# Sema3b (Semaphorin-3B) in Cricetulus griseus

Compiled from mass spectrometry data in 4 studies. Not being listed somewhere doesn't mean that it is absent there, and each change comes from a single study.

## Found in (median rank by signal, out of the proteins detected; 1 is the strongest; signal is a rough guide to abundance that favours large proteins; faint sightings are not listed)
• CHO-K1GS cells [rank 2100 of 4700 (1 study)]
• CHO-K1 cells [rank 3000 of 5500 (1 study)]

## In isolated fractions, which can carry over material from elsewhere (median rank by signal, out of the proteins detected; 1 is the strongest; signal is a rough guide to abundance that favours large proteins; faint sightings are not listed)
• CHO-K1 cells, extracellular vesicles [rank 43 of 280 (1 study)]
• CHO cells, culture medium [rank 370 of 1400 (1 study)]

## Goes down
• stationary phase (168 h) vs exponential growth phase (96 h) [non-antibody-producing CHO-K1GS cells grown in shake-flask culture]: 1.8× (n=4)

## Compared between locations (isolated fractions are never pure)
• small extracellular vesicles vs microvesicles, logarithmic phase [Cricetulus griseus CHO-K1 cells]: quantified only in EV log phase (n=2)
• small extracellular vesicles vs microvesicles, late death phase [Cricetulus griseus CHO-K1 cells]: quantified only in EV late death (n=2)